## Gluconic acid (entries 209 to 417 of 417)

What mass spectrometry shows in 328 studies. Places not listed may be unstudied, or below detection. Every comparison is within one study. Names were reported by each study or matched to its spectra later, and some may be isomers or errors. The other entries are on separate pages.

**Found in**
- embryonic liver (Mus musculus) — 1 study
- embryonic cerebrospinal fluid (Mus musculus) — 1 study
- colon mucosa (Mus musculus) — 1 study
- extraocular muscle (Mus musculus) — 1 study
- Pfa1 cells (Mus musculus) — 1 study
- lung tumor-derived cell lines (Mus musculus) — 1 study
- MPNST cell lines (Mus musculus) — 1 study
- 3T3-L1 cells (Mus musculus) — 1 study
- astrocytes (Mus musculus) — 1 study
- small intestine (Mus musculus) — 1 study
- small cell lung cancer cells (Mus musculus) — 1 study
- spleen (Mus musculus) — 1 study
- cortex (Mus musculus) — 1 study
- hippocampus (Mus musculus) — 1 study
- colon (Mus musculus) — 1 study
- edible part (Ocimum basilicum) — 1 study
- leaf (Ocimum basilicum) — 1 study
- skeletal muscle (Oryctolagus cuniculus) — 1 study
- caryopsis (Oryza sativa) — 1 study
- whole plant (Oryza sativa) — 1 study
- rumen fluid (Ovis aries) — 1 study
- leaf (Panicum maximum) — 1 study
- edible part (Phaseolus vulgaris) — 1 study
- fruit (Phoenix dactylifera) — 1 study
- infected red blood cells (Plasmodium falciparum) — 1 study
- leaf (Populus tremula x Populus tremuloides) — 1 study
- cultured cells (Porphyromonas gingivalis) — 1 study
- cultured cells (Prochlorococcus marinus) — 1 study
- cultured cells (Prochlorococcus marinus with Prochlorococcus phage P-SSP7) — 1 study
- fruit (Prunus armeniaca) — 1 study
- edible part (Prunus persica) — 1 study
- edible part (Pyrus communis) — 1 study
- acorn (Quercus ilex) — 1 study
- leaf (Quercus ilex) — 1 study
- duodenum (Rattus norvegicus) — 1 study
- ileum (Rattus norvegicus) — 1 study
- amniotic fluid (Rattus norvegicus) — 1 study
- retina (Rattus norvegicus) — 1 study
- renal medulla (Rattus norvegicus) — 1 study
- esophageal epithelium (Rattus norvegicus) — 1 study
- gastrocnemius muscle (Rattus norvegicus) — 1 study
- heart (Rattus norvegicus) — 1 study
- kidney (Rattus norvegicus) — 1 study
- brown adipose tissue (Rattus norvegicus) — 1 study
- white adipose tissue (Rattus norvegicus) — 1 study
- urine (Rattus norvegicus) — 1 study
- cerebral cortex (Rattus norvegicus) — 1 study
- right atrium (Rattus norvegicus) — 1 study
- bone mesenchymal stem cells (Rattus norvegicus) — 1 study
- INS-1 832/13 cells (Rattus norvegicus) — 1 study
- cultured cells (Salmonella enterica) — 1 study
- adult female worms (Schistosoma mansoni) — 1 study
- leaf (Sisymbrium officinale) — 1 study
- ovary (Solanum lycopersicum) — 1 study
- seed (Solanum lycopersicum with Solanum pimpinellifolium) — 1 study
- edible part (Solanum lycopersicum) — 1 study
- fruit (Solanum lycopersicum) — 1 study
- cultured cells (Staphylococcus aureus) — 1 study
- cultured cells (Streptococcus gordonii) — 1 study
- cultured cells (Streptococcus oralis) — 1 study
- cultured cells (Symbiodinium microadriaticum) — 1 study
- blood plasma (Tamiasciurus hudsonicus) — 1 study
- root (Thesium chinense) — 1 study
- haustorium (Thesium chinense) — 1 study
- cultured cells (Trypanosoma brucei brucei) — 1 study
- seed (Vigna unguiculata) — 1 study
- wine (Vitis vinifera) — 1 study
- kernel (Zea mays) — 1 study
- small intestine contents (microbial community with Mus musculus) — 1 study
- cecal microbiota (microbial community) — 1 study
- open ocean surface seawater (microbial community) — 1 study
- feces (microbial community with Homo sapiens) — 1 study
- seawater (microbial community) — 1 study
- cultured cells (microbial community) — 1 study
- lake water column (microbial community) — 1 study
- oceanic water column (microbial community) — 1 study

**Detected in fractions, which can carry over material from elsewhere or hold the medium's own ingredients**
- egg, polar extract (Apis mellifera) — 1 study
- leaf, apoplastic fluid (Arabidopsis thaliana) — 1 study
- cultured cells, culture medium (Escherichia coli) — 1 study
- cardiac fibroblasts, culture medium (Homo sapiens) — 1 study
- CAR-T cells, culture medium (Homo sapiens) — 1 study
- lymphoblastoid cell lines, culture medium (Homo sapiens) — 1 study
- kidney interstitial fluid, interstitial fluid (Mus musculus) — 1 study
- liver interstitial fluid, interstitial fluid (Mus musculus) — 1 study
- lung interstitial fluid, interstitial fluid (Mus musculus) — 1 study
- mesenchymal stem cells, cytosol (Mus musculus) — 1 study
- mesenchymal stem cells, mitochondria (Mus musculus) — 1 study
- reactor water, culture medium (microbial community) — 1 study

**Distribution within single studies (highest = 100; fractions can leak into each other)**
- Canis lupus familiaris: duodenum 100, ileum 47, rectum 22, colon 14
- Mus musculus: liver 100, kidney 33, lung 10, heart 4
- Mus musculus: liver interstitial fluid interstitial fluid 100, kidney interstitial fluid interstitial fluid 70, lung interstitial fluid interstitial fluid 8, heart interstitial fluid interstitial fluid 4
- Homo sapiens: HK-2 cells 100, 786-O cells 16, 786-M1A cells 11, 786-M2A cells 9

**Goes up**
- mouse 3T3-L1 cells | MDI differentiation day 2 vs undifferentiated | 2.2-fold (n=3)
- mouse 3T3-L1 cells | MDI differentiation day 4 vs undifferentiated | 7.6-fold (n=3)
- mouse 3T3-L1 cells | MDI differentiation day 8 vs undifferentiated | 4.1-fold (n=3)
- amniotic fluid of pregnant rats | DEHP (100 mg/kg/day, 5 days) vs corn oil vehicle | 3-fold (n=5)
- plasma of mice | acarbose vs control | 1.8-fold (n=13)
- fasting blood plasma of obese women | type 2 diabetes vs non-diabetic, both obese | 1.9-fold (n=12)
- fasting blood plasma of adult humans | type 2 diabetes vs healthy control | 1.9-fold (n=30)
- plasma from adult humans | septic shock vs ambulatory controls | 2.5-fold (n=19)
- plasma from adult humans | bacteremia without sepsis vs ambulatory controls | 1.6-fold (n=18)
- plasma from adult humans | septic shock vs cardiogenic shock | 1.9-fold (n=19)
- serum of gnotobiotic male C57BL/6J mice | E. lenta AB12n2 colonization vs germ-free | 1.6-fold (n=4)
- serum of male student race-walking athletes | immediately after race walk vs before race walk | 1.6-fold (n=19)
- serum of male student race-walking athletes | 3 h recovery after race walk vs before race walk | 1.9-fold (n=19)
- serum of male student race-walking athletes | 22 h after race walk vs before race walk | 1.6-fold (n=19)
- serum of adults | type 2 diabetes mellitus vs healthy control | 2.1-fold (n=100)
- serum of male C57BL/6 STAM-model mice at 4 weeks of age | STZ plus high-fat diet (STAM) vs control at 4 weeks of age | 2.5-fold (n=5)
- serum of male C57BL/6 STAM-model mice at 7 weeks of age | STZ plus high-fat diet (STAM) vs control at 7 weeks of age | 9.6-fold (n=5)
- serum of male C57BL/6 STAM-model mice at 10 weeks of age | STZ plus high-fat diet (STAM) vs control at 10 weeks of age | 1.8-fold (n=5)
- serum of adult male CD2F1 mice bearing C26 colon carcinoma tumors | ad libitum vs isocaloric feeding, both non-cachectic C26 | 1.6-fold (n=10)
- human iPSC-derived brain organoids | PTEN and TP53 knockout vs wild type, both 4 months old | 2-fold (n=5)
- human iPSC-derived brain organoids | PTEN, TP53, CDKN2A and CDKN2B knockout vs wild type, both 4 months old | 1.6-fold (n=5)
- human iPSC-derived brain organoids | PTEN, TP53 and NF1 knockout vs wild type, all 4 months old | 4.7-fold (n=5)
- C2C12 myoblasts expressing FOXO1-estrogen receptor fusion protein | tamoxifen (24 h, FOXO1-ER activation) vs vehicle | 1.8-fold (n=3)
- mature seeds (caryopses) of rice | cultivar Kasalath (indica) vs cultivar Nipponbare (japonica) | 59-fold (n=4)
- CD4+ T cells isolated from spleens of Fbxo7 LacZ mice and activated in culture with anti-CD3 and anti-CD28 | Fbxo7 LacZ/LacZ mutant vs wild type, both activated for 48 h | 1.6-fold (n=6)
- activated splenic CD8+ T cells from mice, cultured 24 h with anti-CD3, anti-CD28 and IL-2 | Pgd knockout vs Pgd flox/flox control | 140-fold (n=3)
- cecal contents of adult C57BL/6 mice | streptomycin treatment vs untreated | 43-fold (n=4)
- luminal contents of the cecum of C57BL/6 mice | amoxicillin vs vehicle | 3.9-fold (n=6)
- cecal contents of germ-free BALB/c mice | fiber-rich vs fiber-free diet, both germ-free | 5.5-fold (n=4)
- luminal contents of the colon of C57BL/6 mice | amoxicillin vs vehicle | 8.7-fold (n=5)
- cell-free culture broth of Acinetobacter johnsonii 2P08AA grown in 0.2x M9 medium with 25 µM Fe and ethanol | 0.1% Kleenol 30 vs untreated | 67-fold (n=3)
- cell-free culture broth of Acinetobacter radioresistens 50v1 grown in 0.2x M9 medium with 25 µM Fe and ethanol | 0.1% Kleenol 30 vs untreated | 38-fold (n=3)
- co-culture of Lentilactobacillus kefiri and Lactobacillus kefiranofaciens cells grown in MRS medium | 37 °C vs 30 °C growth temperature | 2.5-fold (n=10)
- feces of healthy adult domestic shorthair cats | clindamycin with placebo (days 26-28) vs baseline | 44-fold (n=8)
- feces of healthy adult domestic shorthair cats | clindamycin with synbiotic (days 26-28) vs baseline | 18-fold (n=8)
- feces of healthy adult domestic shorthair research cats | clindamycin with placebo (end of 21-day treatment) vs baseline | 9.3-fold (n=4)
- heart of symptomatic mice | CHCHD10 S59L/+ knock-in vs wild type | 1.7-fold (n=12)
- kidney cortex of male Sprague Dawley rats | severe hyperglycemia (streptozotocin diabetes, standard insulin) vs non-diabetic control | 2.7-fold (n=12)
- whole 7-day-old zebrafish larvae | ndufs2-/- vs wild type | 3.1-fold (n=3)
- rosette leaves of 3-week-old Arabidopsis thaliana Col-0 (DR5 line) plants | drought for 14 days vs well-watered, wild type | 4-fold (n=5)
- rosette leaves of 3-week-old Arabidopsis thaliana Col-0 (DR5 line) plants | drought for 12 days vs well-watered, hda6 mutant | 8.1-fold (n=5)
- fourth leaves of 8-day-old rice (Oryza sativa Japonica cv. Kitaake) plants | MIPS (RINO1) overexpression vs wild type, 6 h in MS solution without NaCl | 1.8-fold (n=6)
- fourth leaves of 8-day-old rice (Oryza sativa Japonica cv. Kitaake) plants | MIPS (RINO1) overexpression vs wild type, 12 h in MS solution without NaCl | 1.7-fold (n=6)
- leaves of 4-week-old Brassica nigra plants | Pieris brassicae caterpillar herbivory vs no herbivory | 1.6-fold (n=10)
- liver of adult male C57BL/6J mice | ketamine anesthesia vs cervical dislocation | 2-fold (n=8)
- liver of adult male C57BL/6 mice | AC261066 vs vehicle, both on a high-fat diet | 2.1-fold (n=4)
- particulate microbial community from surface seawater (15 m) of the North Pacific Subtropical Gyre | 18:00 vs 06:00 sampling time | 2.9-fold (n=21)
- differentiated mouse podocyte cell line cells | Tug1 knockdown vs pLKO control | 1.6-fold (n=3)
- tumor tissue from people with fibrolamellar carcinoma vs liver tissue from people | primary fibrolamellar carcinoma vs adjacent non-malignant liver | 5.5-fold (n=6)
- seeds of cowpea (Vigna unguiculata) | germinated 24 h (30 °C, 6 h light, 110% water) vs soaked 5 h | 6.3-fold (n=3)
- seeds of cowpea (Vigna unguiculata) | 35 °C vs 25 °C germination, both dark and 80% water | 6.5-fold (n=3)
- shoots of Arabidopsis thaliana accession Col-0 | nitrogen deficiency vs nitrogen sufficient, both well watered | 1.6-fold (n=6)
- shoots of Arabidopsis thaliana accession Bur-0 | nitrogen deficiency vs nitrogen sufficient, both well watered | 1.9-fold (n=7)
- shoots of Arabidopsis thaliana accession Bur-0 | combined drought and nitrogen deficiency vs well watered nitrogen sufficient | 1.6-fold (n=7)
- shoots of Arabidopsis thaliana accession Cvi-0 | nitrogen deficiency vs nitrogen sufficient, both well watered | 1.6-fold (n=7)
- cooked pectoralis profundus muscle of Black Angus cattle | pasture-finished vs grain-finished | 1.9-fold (n=17)

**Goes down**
- mouse 3T3-L1 cells | Idh3b siRNA vs control siRNA, day 7 of differentiation | 1.6-fold (n=3)
- human 786-M1A clear cell renal carcinoma metastatic cells cultured in Plasmax with 2.5% FBS vs human HK2 renal proximal tubule epithelial cells cultured in Plasmax with 2.5% FBS | 786-M1A ccRCC cells vs HK2 renal epithelial cells | 6.2-fold (n=12)
- human 786-M2A clear cell renal carcinoma metastatic cells cultured in Plasmax with 2.5% FBS vs human HK2 renal proximal tubule epithelial cells cultured in Plasmax with 2.5% FBS | 786-M2A ccRCC cells vs HK2 renal epithelial cells | 8.4-fold (n=12)
- human 786-O clear cell renal carcinoma cells cultured in Plasmax with 2.5% FBS vs human HK2 renal proximal tubule epithelial cells cultured in Plasmax with 2.5% FBS | 786-O ccRCC cells vs HK2 renal epithelial cells | 4.4-fold (n=12)
- serum of 15-month-old male mice | 16 h fast vs fed, wild type | 4.5-fold (n=6)
- serum of 15-month-old male mice | 4 h fast vs fed, wild type | 2.4-fold (n=6)
- serum of 15-month-old male mice | 16 h fast vs fed, SIRT1 overexpression | 4.4-fold (n=7)
- serum of 15-month-old male mice | 4 h fast vs fed, SIRT1 overexpression | 2.4-fold (n=7); this study has 3 more such comparisons
- serum of mice | 8% hypoxia for 2 days vs normoxia | 1.8-fold (n=8)
- serum of adult male mice | 24 h fasted vs fed, both saline-treated | 2.2-fold (n=4)
- brain of adult zebrafish | antimicrobials vs untreated control | 1.8-fold (n=8)
- CD8+ T cells purified from mouse spleen and stimulated with anti-CD3 for 72 h | Sirt2 knockout vs wild type | 2.2-fold (n=4)
- cecal content of cefoperazone-treated adult C57BL/6 mice | 30 h after C. difficile challenge vs before challenge | 4.4-fold (n=7)
- cecal contents of adult male Swiss Webster mice | five-member bacterial community vs germ-free | 2-fold (n=5)
- cecal contents of adult male Swiss Webster mice | six-member bacterial community vs germ-free | 2.7-fold (n=5)
- cecal contents of adult male Swiss Webster mice | conventional microbiota vs germ-free | 51-fold (n=3)
- cecal contents of adult male Swiss Webster mice | Citrobacter portucalensis mono-colonization vs germ-free | 2.6-fold (n=8)
- cecum content of 12-week-old mice | simplified microbiota colonization vs germ-free | 27-fold (n=8)
- gut microbiota isolated from the cecal contents of 6-week-old male C57BL/6J mice, incubated in vitro under anaerobic conditions | high dose tempol vs control | 1.6-fold (n=6)
- cecal contents of BALB/c mice colonized with a 14-member synthetic human gut microbiota vs cecal contents of germ-free BALB/c mice | 14SM colonization vs germ-free, both on fiber-free diet | 2.9-fold (n=4)
- cecal contents of BALB/c mice colonized with a 14-member synthetic human gut microbiota vs cecal contents of germ-free BALB/c mice | 14SM colonization vs germ-free, both on fiber-rich diet | 10-fold (n=4)
- cells of Staphylococcus aureus hVISA strain MM66 | VISA mutant 3 vs parent strain MM66 | 1.7-fold (n=3)
- met6 knockout Saccharomyces cerevisiae CEN.PK cells | 2 h methionine removal vs 0 h (methionine-supplemented) | 1.9-fold (n=3)
- met6 knockout Saccharomyces cerevisiae CEN.PK cells | 15 h methionine removal vs 0 h (methionine-supplemented) | 4.2-fold (n=3)
- Symbiodinium microadriaticum cultures (strain RT61) grown in F/2 medium | antibiotic mix plus Triton X-100 vs untreated | 2-fold (n=5)
- eye of adult zebrafish | antimicrobials vs untreated control | 3.2-fold (n=8)
- feces of adult male Swiss Webster mice | conventional microbiota vs germ-free | 69-fold (n=3)
- feces of adult male Swiss Webster mice | Citrobacter portucalensis mono-colonization vs germ-free | 2.7-fold (n=8)
- stool of people with primary Clostridioides difficile infection | week 2 vs week 1 after diagnosis | 2.4-fold (n=46)
- stool of people with primary Clostridioides difficile infection | week 4 vs week 1 after diagnosis | 5.1-fold (n=36)
- frontal cortex of mice | 2-deoxyglucose vs saline | 1.7-fold (n=5)
- MACS-purified trophozoite-stage Plasmodium falciparum-infected red blood cells from culture | atovaquone (10x IC50, 2.5 h) vs untreated | 1.6-fold (n=3)
- magnetically purified Plasmodium falciparum 3D7 trophozoite-infected human red blood cells vs uninfected human red blood cells | P. falciparum-infected vs uninfected red blood cells, both untreated | 2.4-fold (n=3, technical repeats)
- iPSC-derived forebrain excitatory neurons differentiated in culture for 4 weeks | Fragile X syndrome vs CRISPR-corrected isogenic control | 1.8-fold (n=5)
- human JHOC5 ovarian cancer cells with doxycycline-inducible FDX2 knockout | FDX2 loss (doxycycline withdrawal for 5 days) vs FDX2 expressed (with doxycycline) | 2-fold (n=4)
- human K562 cells | 1000 nM methotrexate (24 h) vs vehicle | 6.7-fold (n=10)
- kidney cortex of adult male C57BL/6 mice | vitamin A-deficient diet vs regular chow, in wild type mice | 2.8-fold (n=4)
- kidney cortex of male Sprague Dawley rats | moderate hyperglycemia (intensive insulin) vs severe hyperglycemia (standard insulin) in streptozotocin diabetes | 1.6-fold (n=12)
- Fh1 floxed mouse kidney epithelial cells expressing Cas9 | Fh1 knockout vs Fh1 floxed, both with Cas9 only | 2-fold (n=3)
- whole wandering third-instar larvae of Drosophila melanogaster carrying daGAL4 driver only | low-nutrient diet vs standard diet, in control larvae | 3.2-fold (n=5)
- liver of adult male C57BL/6J mice | CDAHFD for 1 week vs standard chow diet | 3.1-fold (n=6)
- liver of adult male C57BL/6J mice | CDAHFD for 8 weeks vs standard chow diet | 2.7-fold (n=6)
- liver of adult male C57BL/6J mice | CDAHFD for 12 weeks vs standard chow diet | 3.1-fold (n=6)
- liver of male Wistar rats | 3% D-allulose diet vs control diet | 2-fold (n=6)
- liver of mice | chronic 1% CCl4 vs olive oil control | 1.5-fold (n=6)
- particulate microbial community from surface seawater (15 m) of the North Pacific Subtropical Gyre | 02:00 vs 14:00 sampling time | 2.8-fold (n=17)
- ovaries of Micro-Tom tomato plants | procera mutant vs wild type, 2 days after anthesis, no pollination | 1.6-fold (n=6)
- seeds of cowpea (Vigna unguiculata) | soaked 5 h vs control (unsoaked) seeds | 2.9-fold (n=3)
- human SEM B-ALL leukemia cells | I3IN002 vs DMSO | 1.9-fold (n=3)
- small cell lung cancer cells derived from Rb1/Trp53 floxed (RP) mouse tumours | ASCL1-high neuroendocrine floaters vs ASCL1-low non-neuroendocrine stickers | 2-fold (n=10)
- urine of patients with lung cancer | last week before death vs more than 12 weeks before death | 1.5-fold (n=25)
- mid-stream spot urine from adult volunteers | 24 h refrigeration vs immediate freezing, with borate | 5.6-fold (n=13)
- uterine fluid of Holstein dairy cows | cows with metritis vs matched cows without metritis, on the day of metritis diagnosis | 2.7-fold (n=52)

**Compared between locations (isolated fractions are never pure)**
- intestinal contents of healthy adult dogs | ileum vs duodenum | 2.7-fold lower (n=6)
- Mus musculus | kidney vs heart | 5.1-fold higher (n=8)
- Mus musculus interstitial fluid | kidney vs heart interstitial fluid | 13-fold higher (n=8)
- Mus musculus | liver vs heart | 18-fold higher (n=8)
- Mus musculus interstitial fluid | liver vs heart interstitial fluid | 16-fold higher (n=8)
- Mus musculus | lung vs heart | 2.2-fold higher (n=7)
- Mus musculus interstitial fluid | lung vs heart interstitial fluid | 2.5-fold higher (n=8)
- Quercus ilex | root vs leaf | quantified only in Leaf (n=3)